== RFC2 – Replication factor C subunit 2, Oryza sativa [Q9FXM3] ==

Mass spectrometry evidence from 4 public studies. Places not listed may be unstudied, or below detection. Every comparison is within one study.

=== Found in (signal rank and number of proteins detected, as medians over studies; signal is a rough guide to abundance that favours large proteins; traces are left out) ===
• leaf (Oryza sativa with Magnaporthe oryzae); #1600 of 2300 (1 study)
• leaf; #3400 of 6800 (4 studies, 870 to 4000)
• seed; #3600 of 6000 (1 study)